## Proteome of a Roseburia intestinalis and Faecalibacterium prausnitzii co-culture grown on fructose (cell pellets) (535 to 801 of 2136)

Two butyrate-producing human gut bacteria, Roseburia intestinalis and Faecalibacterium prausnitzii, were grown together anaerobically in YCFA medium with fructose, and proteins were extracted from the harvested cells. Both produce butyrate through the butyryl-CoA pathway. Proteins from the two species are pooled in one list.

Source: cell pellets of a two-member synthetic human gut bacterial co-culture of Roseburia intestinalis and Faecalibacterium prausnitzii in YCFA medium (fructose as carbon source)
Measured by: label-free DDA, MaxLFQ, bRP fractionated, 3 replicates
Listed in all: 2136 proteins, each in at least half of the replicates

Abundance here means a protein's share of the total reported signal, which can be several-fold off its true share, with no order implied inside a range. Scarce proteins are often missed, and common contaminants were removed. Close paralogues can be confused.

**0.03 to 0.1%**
Id,Name,Matched species
WP_005929111.1,DNA gyrase subunit A,Faecalibacterium prausnitzii
WP_005929728.1,asparagine--tRNA ligase,Faecalibacterium prausnitzii
WP_005930969.1,phenylalanine--tRNA ligase subunit beta,Faecalibacterium prausnitzii
WP_005932123.1,glutamine--fructose-6-phosphate transaminase (isomerizing),Faecalibacterium prausnitzii
WP_005932189.1,5-(carboxyamino)imidazole ribonucleotide mutase,Faecalibacterium prausnitzii
WP_005932217.1,CdaR family transcriptional regulator,Faecalibacterium prausnitzii
WP_005933369.1,alpha-hydroxy-acid oxidizing protein,Faecalibacterium prausnitzii
WP_005933505.1,RICIN domain-containing protein,Faecalibacterium prausnitzii
WP_005934206.1,ACT domain-containing protein,Faecalibacterium prausnitzii
WP_005934928.1,KH domain-containing protein,
WP_006855335.1,transcription elongation factor GreA,Roseburia intestinalis
WP_006855342.1,SPFH/Band 7/PHB domain protein,
WP_006856027.1,fibronectin type III domain-containing protein,Roseburia intestinalis
WP_006856151.1,adenylosuccinate synthase,Roseburia intestinalis
WP_006856759.1,FprA family A-type flavoprotein,Roseburia intestinalis
WP_006857741.1,protein jag,
WP_006857865.1,30S ribosomal protein S19,
WP_015522161.1,HAMP domain-containing protein,Roseburia intestinalis
WP_035393685.1,D-alanine--D-alanine ligase,Faecalibacterium prausnitzii
WP_035394396.1,diaminopimelate decarboxylase,Faecalibacterium prausnitzii
WP_035394461.1,cell division protein SepF,Faecalibacterium prausnitzii
WP_082210751.1,histidinol-phosphatase HisJ family protein,Faecalibacterium prausnitzii

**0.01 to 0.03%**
Gene or accession,Description,Matched species
CS3B02G186000.1.cds1,,
WP_002575859.1,hypothetical protein,Faecalibacterium prausnitzii
WP_005921832.1,50S ribosomal protein L36,
WP_005922670.1,hypothetical protein,Faecalibacterium prausnitzii
WP_005928429.1,3-deoxy-7-phosphoheptulonate synthase,Faecalibacterium prausnitzii
WP_005928475.1,aminotransferase class I/II-fold pyridoxal phosphate-dependent enzyme,Faecalibacterium prausnitzii
WP_005929072.1,magnesium transporter,Faecalibacterium prausnitzii
WP_005929115.1,DNA topoisomerase (ATP-hydrolyzing) subunit B,Faecalibacterium prausnitzii
WP_005929126.1,RNA-binding S4 domain-containing protein,Faecalibacterium prausnitzii
WP_005929169.1,16S rRNA (guanine(527)-N(7))-methyltransferase RsmG,Faecalibacterium prausnitzii
WP_005929265.1,carbamoyl-phosphate synthase large subunit,Faecalibacterium prausnitzii
WP_005929272.1,dihydroorotate dehydrogenase,Faecalibacterium prausnitzii
WP_005929278.1,dihydroorotase,Faecalibacterium prausnitzii
WP_005929308.1,(d)CMP kinase,Faecalibacterium prausnitzii
WP_005929348.1,ketol-acid reductoisomerase,Faecalibacterium prausnitzii
WP_005929611.1,histidine phosphatase family protein,Faecalibacterium prausnitzii
WP_005930010.1,elongation factor 4,Faecalibacterium prausnitzii
WP_005930099.1,cysteine--tRNA ligase,Faecalibacterium prausnitzii
WP_005930117.1,Cof-type HAD-IIB family hydrolase,Faecalibacterium prausnitzii
WP_005930131.1,SPFH domain-containing protein,Faecalibacterium prausnitzii
WP_005930172.1,hypothetical protein,Faecalibacterium prausnitzii
WP_005930202.1,RNA polymerase sigma factor,Faecalibacterium prausnitzii
WP_005930955.1,transglutaminase domain-containing protein,Faecalibacterium prausnitzii
WP_005930972.1,phenylalanine--tRNA ligase subunit alpha,Faecalibacterium prausnitzii
WP_005930991.1,thymidine phosphorylase,Faecalibacterium prausnitzii
WP_005931044.1,phosphopentomutase,Faecalibacterium prausnitzii
WP_005931123.1,sugar transferase,Faecalibacterium prausnitzii
WP_005931305.1,UDP-N-acetylmuramate--L-alanine ligase,Faecalibacterium prausnitzii
WP_005931462.1,redoxin domain-containing protein,Faecalibacterium prausnitzii
WP_005931764.1,bifunctional phosphopantothenoylcysteine decarboxylase/phosphopantothenate--cysteine ligase CoaBC,Faecalibacterium prausnitzii
WP_005931780.1,acyl--CoA ligase,Faecalibacterium prausnitzii
WP_005931839.1,hypothetical protein,Faecalibacterium prausnitzii
WP_005931869.1,ribonuclease J,Faecalibacterium prausnitzii
WP_005931883.1,NADH:flavin oxidoreductase,Faecalibacterium prausnitzii
WP_005931892.1,molybdate ABC transporter substrate-binding protein,Faecalibacterium prausnitzii
WP_005931904.1,molybdopterin-binding protein,Faecalibacterium prausnitzii
WP_005931919.1,hypothetical protein,Faecalibacterium prausnitzii
WP_005932162.1,HlyD family efflux transporter periplasmic adaptor subunit,Faecalibacterium prausnitzii
WP_005932200.1,phosphoribosylamine--glycine ligase,Faecalibacterium prausnitzii
WP_005932279.1,aldose 1-epimerase family protein,Faecalibacterium prausnitzii
WP_005932320.1,YhcH/YjgK/YiaL family protein,Faecalibacterium prausnitzii
WP_005932606.1,oleate hydratase,Faecalibacterium prausnitzii
WP_005932616.1,glycoside hydrolase family 3 protein,Faecalibacterium prausnitzii
WP_005932647.1,50S ribosomal protein L28,
WP_005932709.1,hypothetical protein,Faecalibacterium prausnitzii
WP_005932710.1,C1 family peptidase,Faecalibacterium prausnitzii
WP_005932761.1,molybdopterin-dependent oxidoreductase,Faecalibacterium prausnitzii
WP_005932877.1,Hsp33 family molecular chaperone HslO,Faecalibacterium prausnitzii
WP_005932884.1,RdgB/HAM1 family non-canonical purine NTP pyrophosphatase,Faecalibacterium prausnitzii
WP_005932968.1,saccharopine dehydrogenase family protein,Faecalibacterium prausnitzii
WP_005933001.1,hypothetical protein,Faecalibacterium prausnitzii
WP_005933079.1,F0F1 ATP synthase subunit beta,Faecalibacterium prausnitzii
WP_005933083.1,F0F1 ATP synthase subunit alpha,Faecalibacterium prausnitzii
WP_005933128.1,YlxR family protein,Faecalibacterium prausnitzii
WP_005933151.1,GntR family transcriptional regulator,Faecalibacterium prausnitzii
WP_005933440.1,MBL fold metallo-hydrolase,Faecalibacterium prausnitzii
WP_005933700.1,Asp23/Gls24 family envelope stress response protein,Faecalibacterium prausnitzii
WP_005933702.1,transcription antitermination factor NusB,Faecalibacterium prausnitzii
WP_005934242.1,Gfo/Idh/MocA family oxidoreductase,Faecalibacterium prausnitzii
WP_005934249.1,sugar phosphate isomerase/epimerase,Faecalibacterium prausnitzii
WP_005934384.1,DNA mismatch repair protein MutS,Faecalibacterium prausnitzii
WP_005934431.1,N-acetylmannosamine-6-phosphate 2-epimerase,Faecalibacterium prausnitzii
WP_005934618.1,TIGR01440 family protein,Faecalibacterium prausnitzii
WP_005934620.1,YggS family pyridoxal phosphate-dependent enzyme,Faecalibacterium prausnitzii
WP_005934646.1,twin-arginine translocase TatA/TatE family subunit,Faecalibacterium prausnitzii
WP_005934650.1,DJ-1/PfpI family protein,Faecalibacterium prausnitzii
WP_005934692.1,DEAD/DEAH box helicase,Faecalibacterium prausnitzii
WP_005934701.1,response regulator transcription factor,Faecalibacterium prausnitzii
WP_005934705.1,5'-methylthioadenosine/adenosylhomocysteine nucleosidase,Faecalibacterium prausnitzii
WP_005934750.1,flavodoxin,Faecalibacterium prausnitzii
WP_005934819.1,MFS transporter,Faecalibacterium prausnitzii
WP_005934829.1,outer membrane insertion C- signal,Faecalibacterium prausnitzii
WP_005934834.1,carbohydrate ABC transporter permease,Faecalibacterium prausnitzii
WP_005934842.1,amylosucrase,Faecalibacterium prausnitzii
WP_005934856.1,glycosyltransferase family 2 protein,Faecalibacterium prausnitzii
WP_005934879.1,aspartate--ammonia ligase,Faecalibacterium prausnitzii
WP_005934912.1,50S ribosomal protein L29,Faecalibacterium prausnitzii
WP_005935024.1,hypothetical protein,Faecalibacterium prausnitzii
WP_005935147.1,RnfABCDGE type electron transport complex subunit D,Faecalibacterium prausnitzii
WP_005935149.1,FMN-binding protein,Faecalibacterium prausnitzii
WP_005935151.1,electron transport complex subunit E,Faecalibacterium prausnitzii
WP_005935167.1,hypothetical protein,Faecalibacterium prausnitzii
WP_005935200.1,folate family ECF transporter S component,Faecalibacterium prausnitzii
WP_005935295.1,acyl carrier protein,Faecalibacterium prausnitzii
WP_005935305.1,nitronate monooxygenase,Faecalibacterium prausnitzii
WP_005935410.1,hypothetical protein,Faecalibacterium prausnitzii
WP_005935435.1,hypothetical protein,Faecalibacterium prausnitzii
WP_005935454.1,bifunctional metallophosphatase/5'-nucleotidase,Faecalibacterium prausnitzii
WP_005936462.1,Fe-S-containing hydro-lyase,Faecalibacterium prausnitzii
WP_006855146.1,glutamine-hydrolyzing GMP synthase,Roseburia intestinalis
WP_006855176.1,carbamoyl-phosphate synthase large subunit,Roseburia intestinalis
WP_006855177.1,carbamoyl phosphate synthase small subunit,Roseburia intestinalis
WP_006855186.1,virion core protein,Roseburia intestinalis
WP_006855202.1,RidA family protein,
WP_006855300.1,3-oxoacyl-[acyl-carrier-protein] reductase,Roseburia intestinalis
WP_006855302.1,enoyl-[acyl-carrier-protein] reductase FabK,Roseburia intestinalis
WP_006855334.1,lysine--tRNA ligase,Roseburia intestinalis
WP_006855399.1,methyl-accepting chemotaxis protein,Roseburia intestinalis
WP_006855400.1,threonine--tRNA ligase,Roseburia intestinalis
WP_006855506.1,bifunctional 4-hydroxy-2-oxoglutarate aldolase/2-dehydro-3-deoxy-phosphogluconate aldolase,Roseburia intestinalis
WP_006855584.1,carbohydrate ABC transporter substrate-binding protein,Roseburia intestinalis
WP_006855607.1,carbohydrate ABC transporter substrate-binding protein,Roseburia intestinalis
WP_006855610.1,phospho-sugar mutase,Roseburia intestinalis
WP_006855634.1,sugar ABC transporter ATP-binding protein,Roseburia intestinalis
WP_006855729.1,transcription termination/antitermination factor NusG,
WP_006855789.1,aspartate--tRNA ligase,Roseburia intestinalis
WP_006855790.1,histidine--tRNA ligase,Roseburia intestinalis
WP_006855810.1,dihydroorotase,Roseburia intestinalis
WP_006855825.1,sugar kinase,Roseburia intestinalis
WP_006855870.1,aminotransferase,Roseburia intestinalis
WP_006855874.1,trypsin-like serine protease,Roseburia intestinalis
WP_006855911.1,DUF3048 domain-containing protein,Roseburia intestinalis
WP_006855937.1,ABC transporter ATP-binding protein,
WP_006855938.1,ABC transporter permease subunit,Roseburia intestinalis
WP_006855939.1,ABC transporter permease,Roseburia intestinalis
WP_006856045.1,oligoendopeptidase F,Roseburia intestinalis
WP_006856073.1,histidinol dehydrogenase,Roseburia intestinalis
WP_006856097.1,hypothetical protein,Roseburia intestinalis
WP_006856148.1,ATP-binding cassette domain-containing protein,Roseburia intestinalis
WP_006856183.1,lactate utilization protein,
WP_006856192.1,amidohydrolase,Roseburia intestinalis
WP_006856247.1,TerD family protein,
WP_006856248.1,TerD family protein,Roseburia intestinalis
WP_006856249.1,cation-transporting P-type ATPase,
WP_006856402.1,D-alanine--D-alanine ligase,Roseburia intestinalis
WP_006856418.1,carbohydrate ABC transporter substrate-binding protein,Roseburia intestinalis
WP_006856423.1,oleate hydratase,Roseburia intestinalis
WP_006856425.1,shikimate dehydrogenase,Roseburia intestinalis
WP_006856440.1,ATP-dependent Clp protease ATP-binding subunit,Roseburia intestinalis
WP_006856483.1,aldose 1-epimerase family protein,
WP_006856486.1,asparagine--tRNA ligase,Roseburia intestinalis
WP_006856512.1,hypothetical protein,Roseburia intestinalis
WP_006856615.1,30S ribosomal protein S6,
WP_006856624.1,carbohydrate ABC transporter permease,Roseburia intestinalis
WP_006856630.1,carbohydrate kinase,Roseburia intestinalis
WP_006856634.1,50S ribosomal protein L9,Roseburia intestinalis
WP_006856642.1,thiamine pyrophosphate-binding protein,Roseburia intestinalis
WP_006856643.1,lipopolysaccharide biosynthesis protein RfbH,Roseburia intestinalis
WP_006856644.1,glucose-1-phosphate cytidylyltransferase,Roseburia intestinalis
WP_006856672.1,fibronectin type III domain protein,Roseburia intestinalis
WP_006856689.1,"dTDP-4-dehydrorhamnose 3,5-epimerase",Roseburia intestinalis
WP_006856694.1,phosphoglucosamine mutase,Roseburia intestinalis
WP_006856710.1,TIGR03905 family TSCPD domain-containing protein,Roseburia intestinalis
WP_006856875.1,alpha-mannosidase,Roseburia intestinalis
WP_006856943.1,serine hydrolase,Roseburia intestinalis
WP_006856969.1,HlyD family efflux transporter periplasmic adaptor subunit,Roseburia intestinalis
WP_006856994.1,phosphoglycerate dehydrogenase,Roseburia intestinalis
WP_006857008.1,nucleotide exchange factor GrpE,Roseburia intestinalis
WP_006857048.1,ABC transporter ATP-binding protein,
WP_006857364.1,flagellin,
WP_006857393.1,methyl-accepting chemotaxis protein,Roseburia intestinalis
WP_006857482.1,response regulator,Roseburia intestinalis
WP_006857483.1,flagellar motor switch phosphatase FliY,Roseburia intestinalis
WP_006857498.1,flagellar motor switch protein FliG,Roseburia intestinalis
WP_006857631.1,recombinase RecA,Roseburia intestinalis
WP_006857773.1,F0F1 ATP synthase subunit alpha,
WP_006857823.1,co-chaperone GroES,
WP_006857845.1,30S ribosomal protein S11,
WP_006857850.1,preprotein translocase subunit SecY,Roseburia intestinalis
WP_006857860.1,30S ribosomal protein S17,
WP_006857878.1,orotidine-5'-phosphate decarboxylase,Roseburia intestinalis
WP_006857879.1,methyl-accepting chemotaxis protein,Roseburia intestinalis
WP_006857939.1,LL-diaminopimelate aminotransferase,Roseburia intestinalis
WP_006858027.1,response regulator,
WP_006858029.1,threonine synthase,Roseburia intestinalis
WP_006858098.1,transketolase,Roseburia intestinalis
WP_006858169.1,alanine--glyoxylate aminotransferase family protein,Roseburia intestinalis
WP_006858170.1,chemotaxis protein,Roseburia intestinalis
WP_006858217.1,ATP-dependent protease ATP-binding subunit ClpX,Roseburia intestinalis
WP_006858218.1,ATP-dependent Clp endopeptidase proteolytic subunit ClpP,
WP_006858271.1,extracellular solute-binding protein,Roseburia intestinalis
WP_006858336.1,cytidylate kinase-like family protein,Roseburia intestinalis
WP_006858354.1,hypothetical protein,
WP_006858562.1,cysteine--tRNA ligase,Roseburia intestinalis
WP_006858709.1,cytidylate kinase,Roseburia intestinalis
WP_006858773.1,UDP-N-acetylglucosamine pyrophosphorylase,Roseburia intestinalis
WP_006858828.1,anaerobic ribonucleoside-triphosphate reductase,Roseburia intestinalis
WP_006858927.1,translation initiation factor IF-3,Roseburia intestinalis
WP_006858989.1,SufD family Fe-S cluster assembly protein,Roseburia intestinalis
WP_006859047.1,30S ribosomal protein S12,
WP_006859126.1,DUF2225 domain-containing protein,Roseburia intestinalis
WP_006859131.1,50S ribosomal protein L31,
WP_006859176.1,peptide deformylase,Roseburia intestinalis
WP_015520213.1,aspartate--ammonia ligase,
WP_015520425.1,glutamate--tRNA ligase,
WP_015521164.1,nucleotide sugar dehydrogenase,Roseburia intestinalis
WP_015522243.1,Mrp/NBP35 family ATP-binding protein,Roseburia intestinalis
WP_015559782.1,GDP-L-fucose synthase,Roseburia intestinalis
WP_015559808.1,orotate phosphoribosyltransferase,
WP_015559928.1,amino acid ABC transporter ATP-binding protein,Roseburia intestinalis
WP_015559942.1,tryptophan--tRNA ligase,Roseburia intestinalis
WP_015560519.1,NADP-dependent isocitrate dehydrogenase,Roseburia intestinalis
WP_015561166.1,HPr family phosphocarrier protein,Roseburia intestinalis
WP_015561452.1,transketolase family protein,Roseburia intestinalis
WP_015561561.1,6-phosphofructokinase,Roseburia intestinalis
WP_022111725.1,ornithine carbamoyltransferase,Roseburia intestinalis
WP_022112858.1,ribonuclease Y,
WP_022113002.1,xanthine phosphoribosyltransferase,Roseburia intestinalis
WP_035393208.1,acetylornithine/succinylornithine family transaminase,Faecalibacterium prausnitzii
WP_035393258.1,putative manganese-dependent inorganic diphosphatase,Faecalibacterium prausnitzii
WP_035393303.1,dCMP deaminase family protein,Faecalibacterium prausnitzii
WP_035393397.1,DegV family protein,Faecalibacterium prausnitzii
WP_035393563.1,sulfide/dihydroorotate dehydrogenase-like FAD/NAD-binding protein,Faecalibacterium prausnitzii
WP_035393566.1,DeoR/GlpR transcriptional regulator,Faecalibacterium prausnitzii
WP_035393574.1,phosphate ABC transporter substrate-binding protein,Faecalibacterium prausnitzii
WP_035393587.1,molecular chaperone HtpG,Faecalibacterium prausnitzii
WP_035393589.1,bifunctional hydroxymethylpyrimidine kinase/phosphomethylpyrimidine kinase,Faecalibacterium prausnitzii
WP_035393744.1,NAD(P)-dependent glycerol-3-phosphate dehydrogenase,Faecalibacterium prausnitzii
WP_035393759.1,ATP-dependent zinc metalloprotease FtsH,Faecalibacterium prausnitzii
WP_035393763.1,hypothetical protein,Faecalibacterium prausnitzii
WP_035393789.1,PH domain-containing protein,Faecalibacterium prausnitzii
WP_035393842.1,ABC transporter ATP-binding protein,Faecalibacterium prausnitzii
WP_035394061.1,sulfurtransferase-like selenium metabolism protein YedF,Faecalibacterium prausnitzii
WP_035394158.1,glycosidase,Faecalibacterium prausnitzii
WP_035394227.1,YicC family protein,Faecalibacterium prausnitzii
WP_035394253.1,amidohydrolase,Faecalibacterium prausnitzii
WP_035394473.1,alpha-glucosidase,Faecalibacterium prausnitzii
WP_035394613.1,response regulator transcription factor,Faecalibacterium prausnitzii
WP_035394617.1,RICIN domain-containing protein,Faecalibacterium prausnitzii
WP_035394911.1,xanthine phosphoribosyltransferase,Faecalibacterium prausnitzii
WP_044998455.1,PTS transporter subunit EIIA,Roseburia intestinalis
WP_044998777.1,DegV family protein,Roseburia intestinalis
WP_044998851.1,sucrose phosphorylase,Roseburia intestinalis
WP_044998875.1,aspartate kinase,Roseburia intestinalis
WP_044999175.1,RNA-binding S4 domain-containing protein,Roseburia intestinalis
WP_044999178.1,alpha/beta fold hydrolase,Roseburia intestinalis
WP_044999298.1,chemotaxis protein,Roseburia intestinalis
WP_044999444.1,threonine ammonia-lyase,Roseburia intestinalis
WP_097771158.1,ATP-dependent Clp protease ATP-binding subunit ClpX,Faecalibacterium prausnitzii
WP_097771883.1,CTP synthase,Faecalibacterium prausnitzii
WP_097771969.1,polyprenyl synthetase family protein,Faecalibacterium prausnitzii
WP_097773091.1,DNA polymerase III subunit beta,Faecalibacterium prausnitzii
WP_097773338.1,amino acid ABC transporter substrate-binding protein,Faecalibacterium prausnitzii
WP_098924759.1,ABC transporter permease,Faecalibacterium prausnitzii
WP_099357184.1,tRNA preQ1(34) S-adenosylmethionine ribosyltransferase-isomerase QueA,Faecalibacterium prausnitzii
WP_099357205.1,1-deoxy-D-xylulose-5-phosphate reductoisomerase,Faecalibacterium prausnitzii
WP_099357217.1,ABC transporter permease,Faecalibacterium prausnitzii
WP_118412991.1,CTP synthase,Roseburia intestinalis
WP_118590119.1,phenylalanine--tRNA ligase subunit beta,Roseburia intestinalis
WP_118592161.1,methyl-accepting chemotaxis protein,Roseburia intestinalis
WP_134523062.1,isoleucine--tRNA ligase,Roseburia intestinalis
WP_134523228.1,ABC transporter permease subunit,Roseburia intestinalis
WP_134523479.1,nitrous oxidase accessory protein,Roseburia intestinalis
WP_147585142.1,aspartate kinase,Faecalibacterium prausnitzii
WP_147585143.1,glutamate synthase large subunit,Faecalibacterium prausnitzii